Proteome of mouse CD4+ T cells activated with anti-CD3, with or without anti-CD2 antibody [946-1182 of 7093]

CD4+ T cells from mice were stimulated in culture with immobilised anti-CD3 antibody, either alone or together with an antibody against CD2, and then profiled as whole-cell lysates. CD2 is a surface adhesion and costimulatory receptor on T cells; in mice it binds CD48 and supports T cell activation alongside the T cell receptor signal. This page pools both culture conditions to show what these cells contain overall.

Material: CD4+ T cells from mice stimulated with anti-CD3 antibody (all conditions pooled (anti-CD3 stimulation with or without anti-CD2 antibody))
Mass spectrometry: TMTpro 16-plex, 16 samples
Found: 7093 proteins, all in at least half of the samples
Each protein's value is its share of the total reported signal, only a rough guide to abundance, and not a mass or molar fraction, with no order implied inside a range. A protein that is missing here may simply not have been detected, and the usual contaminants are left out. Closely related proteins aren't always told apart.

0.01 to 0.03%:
Gene name	Protein id	Protein name
Abcb7	Q61102	Iron-sulfur clusters transporter ABCB7, mitochondrial
Acad9	Q8JZN5	Complex I assembly factor ACAD9, mitochondrial
Acadm	P45952	Medium-chain specific acyl-CoA dehydrogenase, mitochondrial
Acap1	Q8K2H4	Arf-GAP with coiled-coil, ANK repeat and PH domain-containing protein 1
Aco1	P28271	Cytoplasmic aconitate hydratase
Acot2	Q9QYR9	Acyl-coenzyme A thioesterase 2, mitochondrial
Acsf2	Q8VCW8	Medium-chain acyl-CoA ligase ACSF2, mitochondrial
Actg1	P63260	Actin, cytoplasmic 2
Actl6a	Q9Z2N8	Actin-like protein 6A
Adgre5	Q9Z0M6	Adhesion G protein-coupled receptor E5
Agk	Q9ESW4	Acylglycerol kinase, mitochondrial
Ahcyl2	Q68FL4	Putative adenosylhomocysteinase 3
Akr1a1	Q9JII6	Aldo-keto reductase family 1 member A1
Anxa11	P97384	Annexin A11
Anxa7	Q07076	Annexin A7
Arf1/Arf3/Arf2	P84078	ADP-ribosylation factor 1
Arhgap1	Q5FWK3	Rho GTPase-activating protein 1
Arpc5	Q9CPW4	Actin-related protein 2/3 complex subunit 5
Ash2l	Q91X20	Set1/Ash2 histone methyltransferase complex subunit ASH2
Atl3	Q91YH5	Atlastin-3
Atp6v1a	P50516	V-type proton ATPase catalytic subunit A
Baz1a	O88379	Bromodomain adjacent to zinc finger domain protein 1A
Bcl11b	Q99PV8	B-cell lymphoma/leukemia 11B
Bod1l	E9Q6J5	Biorientation of chromosomes in cell division protein 1-like 1
Btaf1	E9QAE3	B-TFIID TATA-box binding protein associated factor 1
Cab39	Q06138	Calcium-binding protein 39
Cacybp	Q9CXW3	Calcyclin-binding protein
Calm3/Calm2/Calm1	P0DP28	Calmodulin-3
Camk2d	Q6PHZ2	Calcium/calmodulin-dependent protein kinase type II subunit delta
Cars1	Q9ER72	Cysteine--tRNA ligase, cytoplasmic
Casp8	O89110	Caspase-8
Cbr1	P48758	Carbonyl reductase [NADPH] 1
Cc2d1b	Q8BRN9	Coiled-coil and C2 domain-containing protein 1B
Cd5	P13379	T-cell surface glycoprotein CD5
Cd74	P04441	H-2 class II histocompatibility antigen gamma chain
Chd8	Q09XV5	Chromodomain-helicase-DNA-binding protein 8
Chmp4b	Q9D8B3	Charged multivesicular body protein 4b
Clpx	Q9JHS4	ATP-dependent clpX-like chaperone, mitochondrial
Cluh	Q5SW19	Clustered mitochondria protein homolog
Cnbp	P53996	CCHC-type zinc finger nucleic acid binding protein
Cox6b1	P56391	Cytochrome c oxidase subunit 6B1
Cpsf2	O35218	Cleavage and polyadenylation specificity factor subunit 2
Ctps1	P70698	CTP synthase 1
Ctsb	P10605	Cathepsin B
Cul5	Q9D5V5	Cullin-5
Cyb5r3	Q9DCN2	NADH-cytochrome b5 reductase 3
Dazap1	Q9JII5	DAZ-associated protein 1
Ddx42	Q810A7	ATP-dependent RNA helicase DDX42
Dffa	O54786	DNA fragmentation factor subunit alpha
Dhx29	Q6PGC1	ATP-dependent RNA helicase DHX29
Dhx8	A2A4P0	ATP-dependent RNA helicase DHX8
Dip2b	Q3UH60	Disco-interacting protein 2 homolog B
Dlst	Q9D2G2	Dihydrolipoyllysine-residue succinyltransferase component of 2-oxoglutarate dehydrogenase complex, mitochondrial
Dnajc8	Q6NZB0	DnaJ homolog subfamily C member 8
Dpp4	P28843	Dipeptidyl peptidase 4
Ebna1bp2	Q9D903	Probable rRNA-processing protein EBP2
Edf1	Q9JMG1	Endothelial differentiation-related factor 1
Eif3f	Q9DCH4	Eukaryotic translation initiation factor 3 subunit F
Eif3g	Q9Z1D1	Eukaryotic translation initiation factor 3 subunit G
Eif3h	Q91WK2	Eukaryotic translation initiation factor 3 subunit H
Emc1	Q8C7X2	ER membrane protein complex subunit 1
Esd	Q9R0P3	S-formylglutathione hydrolase
Esyt2	Q3TZZ7	Extended synaptotagmin-2
Exoc4	O35382	Exocyst complex component 4
Fam3c	Q91VU0	Protein FAM3C
Farsa	Q8C0C7	Phenylalanine--tRNA ligase alpha subunit
Fbl	P35550	rRNA 2'-O-methyltransferase fibrillarin
Fis1	Q9CQ92	Mitochondrial fission 1 protein
Fscn1	Q61553	Fascin
Gabpa	Q00422	GA-binding protein alpha chain
Gapvd1	Q6PAR5	GTPase-activating protein and VPS9 domain-containing protein 1
Gar1	Q9CY66	H/ACA ribonucleoprotein complex subunit 1
Gatad2b	Q8VHR5	Transcriptional repressor p66-beta
Gfm1	Q8K0D5	Elongation factor G, mitochondrial
Gimap7	Q8R379	GTPase, IMAP family member 7
Gimap9	G3X987	GTPase IMAP family member 9
Gm49804	A0A3B2W864	Small ribosomal subunit protein eS10
Golga3	P55937	Golgin subfamily A member 3
Golgb1	E9QAH1	Golgin B1
Grap	Q9CX99	GRB2-related adapter protein
Grk6	A0A286YDA5	G protein-coupled receptor kinase
Gtf2f2	Q8R0A0	General transcription factor IIF subunit 2
Gusb	P12265	Beta-glucuronidase
H1-0	P10922	Histone H1.0
H1-2	P15864	Histone H1.2
H2bc4/H2bc9/H2bc18/…	Q6ZWY9	Histone H2B type 1-C/E/G
Hars1	Q61035	Histidine--tRNA ligase, cytoplasmic
Hdhd5	Q91WM2	Haloacid dehalogenase-like hydrolase domain-containing 5
Helb	Q6NVF4	DNA helicase B
Hibch	Q8QZS1	3-hydroxyisobutyryl-CoA hydrolase, mitochondrial
Hmgb1	P63158	High mobility group protein B1
Hmgcl	P38060	Hydroxymethylglutaryl-CoA lyase, mitochondrial
Hsdl2	Q2TPA8	Hydroxysteroid dehydrogenase-like protein 2
Hspa14	Q99M31	Heat shock 70 kDa protein 14
Hspa1a/Hspa1b	Q61696	Heat shock 70 kDa protein 1A
Htatsf1	Q8BGC0	17S U2 SnRNP complex component HTATSF1
Ikbkb	O88351	Inhibitor of nuclear factor kappa-B kinase subunit beta
Ikzf1	Q03267	DNA-binding protein Ikaros
Ilkap	Q8R0F6	Integrin-linked kinase-associated serine/threonine phosphatase 2C
Irf4	Q64287	Interferon regulatory factor 4
Itgb1	P09055	Integrin beta-1
Kif11	Q6P9P6	Kinesin-like protein KIF11
Kif15	Q6P9L6	Kinesin-like protein KIF15
Klc1	O88447	Kinesin light chain 1
Lrrc47	Q505F5	Leucine-rich repeat-containing protein 47
Lrrc59	Q922Q8	Leucine-rich repeat-containing protein 59
Lrrfip1	Q3UZ39	Leucine-rich repeat flightless-interacting protein 1
Ly75	Q60767	Lymphocyte antigen 75
Lyar	Q08288	Cell growth-regulating nucleolar protein
Magoh	P61327	Protein mago nashi homolog
Man2a1	P27046	Alpha-mannosidase 2
Mat2a	Q3THS6	S-adenosylmethionine synthase isoform type-2
Mbnl1	Q9JKP5	Muscleblind-like protein 1
Metap2	O08663	Methionine aminopeptidase 2
Mtarc2	Q922Q1	Mitochondrial amidoxime reducing component 2
Mtco2	P00405	Cytochrome c oxidase subunit 2
Nars1	Q8BP47	Asparagine--tRNA ligase, cytoplasmic
Ncoa5	Q91W39	Nuclear receptor coactivator 5
Ndufs3	Q9DCT2	NADH dehydrogenase [ubiquinone] iron-sulfur protein 3, mitochondrial
Ndufv1	Q91YT0	NADH dehydrogenase [ubiquinone] flavoprotein 1, mitochondrial
Nemf	Q8CCP0	Ribosome quality control complex subunit NEMF
Nol11	Q8BJW5	Nucleolar protein 11
Nomo1	Q6GQT9	BOS complex subunit NOMO1
Nt5c3b	Q3UFY7	7-methylguanosine phosphate-specific 5'-nucleotidase
Nt5dc1	Q8C5P5	5'-nucleotidase domain-containing protein 1
Nup160	Q9Z0W3	Nuclear pore complex protein Nup160
Nup50	Q9JIH2	Nuclear pore complex protein Nup50
Oat	P29758	Ornithine aminotransferase, mitochondrial
Pacsin1	Q61644	Protein kinase C and casein kinase substrate in neurons protein 1
Parn	Q8VDG3	Poly(A)-specific ribonuclease PARN
Parp3	Q3ULW8	Protein mono-ADP-ribosyltransferase PARP3
Pdcd10	Q8VE70	Programmed cell death protein 10
Pdlim2	Q8R1G6	PDZ and LIM domain protein 2
Pes1	Q9EQ61	Pescadillo homolog
Pfdn2	O70591	Prefoldin subunit 2
Pfkl	P12382	ATP-dependent 6-phosphofructokinase, liver type
Phf3	B2RQG2	PHD finger protein 3
Phf6	Q9D4J7	PHD finger protein 6
Pkn1	P70268	Serine/threonine-protein kinase N1
Pmpcb	Q9CXT8	Mitochondrial-processing peptidase subunit beta
Ppat	Q8CIH9	Amidophosphoribosyltransferase
Ppif	Q99KR7	Peptidyl-prolyl cis-trans isomerase F, mitochondrial
Ppig	A2AR02	Peptidyl-prolyl cis-trans isomerase G
Ppm1g	Q61074	Protein phosphatase 1G
Ppp2r2a	Q6P1F6	Serine/threonine-protein phosphatase 2A 55 kDa regulatory subunit B alpha isoform
Prex1	Q69ZK0	Phosphatidylinositol 3,4,5-trisphosphate-dependent Rac exchanger 1 protein
Prkacb	P68181	cAMP-dependent protein kinase catalytic subunit beta
Prkcq	Q02111	Protein kinase C theta type
Prp4k	Q61136	Serine/threonine-protein kinase PRP4 homolog
Psmb1	O09061	Proteasome subunit beta type-1
Psmb2	Q9R1P3	Proteasome subunit beta type-2
Psmd5	Q8BJY1	26S proteasome non-ATPase regulatory subunit 5
Ptges3	Q9R0Q7	Prostaglandin E synthase 3
Ptpn11	P35235	Tyrosine-protein phosphatase non-receptor type 11
Rab5c	P35278	Ras-related protein Rab-5C
Rab8a	P55258	Ras-related protein Rab-8A
Rac2	Q05144	Ras-related C3 botulinum toxin substrate 2
Rad23a	P54726	UV excision repair protein RAD23 homolog A
Rae1	Q8C570	mRNA export factor
Ranbp3	Q9CT10	Ran-binding protein 3
Rapgef6	Q5NCJ0	Rap guanine nucleotide exchange factor (GEF) 6
Rbm10	Q99KG3	RNA-binding protein 10
Rbm15	Q0VBL3	RNA-binding protein 15
Rbm17	Q8JZX4	Splicing factor 45
Rel	P15307	Proto-oncogene c-Rel
Rfc2	Q9WUK4	Replication factor C subunit 2
Rfc4	Q99J62	Replication factor C subunit 4
Rhoa/Rhoc	Q9QUI0	Transforming protein RhoA
Rif1	Q6PR54	Telomere-associated protein RIF1
Rnmt	Q9D0L8	mRNA cap guanine-N(7) methyltransferase
Rnpep	Q8VCT3	Aminopeptidase B
Rpl32	P62911	Large ribosomal subunit protein eL32
Rps15a	P62245	Small ribosomal subunit protein uS8
Rps23	P62267	Small ribosomal subunit protein uS12
Rps25	P62852	Small ribosomal subunit protein eS25
Rps27	Q6ZWU9	Small ribosomal subunit protein eS27
Rsf1	E9PWW9	Remodeling and spacing factor 1
Rsl1d1	Q8BVY0	Ribosomal L1 domain-containing protein 1
Rtf1	A2AQ19	RNA polymerase-associated protein RTF1 homolog
Sap18	O55128	Histone deacetylase complex subunit SAP18
Sarnp	Q9D1J3	SAP domain-containing ribonucleoprotein
Sbds	P70122	Ribosome maturation protein SBDS
Scfd1	Q8BRF7	Sec1 family domain-containing protein 1
Sec11a	Q9R0P6	Signal peptidase complex catalytic subunit SEC11A
Senp7	Q8BUH8	Sentrin-specific protease 7
Septin2	P42208	Septin-2
Serpinb9	O08797	Leukocyte elastase inhibitor
Sf1	Q64213	Splicing factor 1
Sfxn3	Q91V61	Sideroflexin-3
Sh3bp1	P55194	SH3 domain-binding protein 1
Shmt1	P50431	Serine hydroxymethyltransferase, cytosolic
Sipa1	P46062	Signal-induced proliferation-associated protein 1
Slk	O54988	STE20-like serine/threonine-protein kinase
Smc5	Q8CG46	Structural maintenance of chromosomes protein 5
Smu1	Q3UKJ7	WD40 repeat-containing protein SMU1
Snrnp40	Q6PE01	U5 small nuclear ribonucleoprotein 40 kDa protein
Srpra	Q9DBG7	Signal recognition particle receptor subunit alpha
Srrm1	Q52KI8	Serine/arginine repetitive matrix protein 1
Srsf2	Q62093	Serine/arginine-rich splicing factor 2
Sting1	Q3TBT3	Stimulator of interferon genes protein
Stk38	Q91VJ4	Serine/threonine-protein kinase 38
Stmn1	P54227	Stathmin
Tapbp	Q9R233	Tapasin
Tbc1d15	Q9CXF4	TBC1 domain family member 15
Tecr	Q9CY27	Very-long-chain enoyl-CoA reductase
Tgtp1/Tgtp2	Q62293	T-cell-specific guanine nucleotide triphosphate-binding protein 1
Tomm40	Q9QYA2	Mitochondrial import receptor subunit TOM40 homolog
Tor1aip1	Q921T2	Torsin-1A-interacting protein 1
Trappc8	A0A286YCX6	Trafficking protein particle complex 8
Trip11	E9Q512	Thyroid hormone receptor interactor 11
Tsnax	Q9QZE7	Translin-associated protein X
Tsr1	Q5SWD9	Pre-rRNA-processing protein TSR1 homolog
Ttll12	Q3UDE2	Tubulin--tyrosine ligase-like protein 12
Txlna	Q6PAM1	Alpha-taxilin
Txn	P10639	Thioredoxin
Txndc5	Q91W90	Thioredoxin domain-containing protein 5
Ube3a	O08759	Ubiquitin-protein ligase E3A
Uchl5	Q9WUP7	Ubiquitin carboxyl-terminal hydrolase isozyme L5
Uso1	Q9Z1Z0	General vesicular transport factor p115
Usp14	Q9JMA1	Ubiquitin carboxyl-terminal hydrolase 14
Usp15	Q8R5H1	Ubiquitin carboxyl-terminal hydrolase 15
Usp24	B1AY13	Ubiquitin carboxyl-terminal hydrolase 24
Usp4	P35123	Ubiquitin carboxyl-terminal hydrolase 4
Utp14a	Q640M1	U3 small nucleolar RNA-associated protein 14 homolog A
Vbp1	P61759	Prefoldin subunit 3
Vps13c	Q8BX70	Intermembrane lipid transfer protein VPS13C
Vrk3	Q8K3G5	Serine/threonine-protein kinase VRK3
Wapl	Q65Z40	Wings apart-like protein homolog
Wdfy4	E9Q2M9	WD repeat- and FYVE domain-containing protein 4
Wdr12	Q9JJA4	Ribosome biogenesis protein WDR12
Wnk1	P83741	Serine/threonine-protein kinase WNK1
Xpot	Q9CRT8	Exportin-T
Xrcc6	P23475	X-ray repair cross-complementing protein 6
Ybx1	P62960	Y-box-binding protein 1
Ywhah	P68510	14-3-3 protein eta
Zc3h11a	Q6NZF1	Zinc finger CCCH domain-containing protein 11A
Zfr	O88532	Zinc finger RNA-binding protein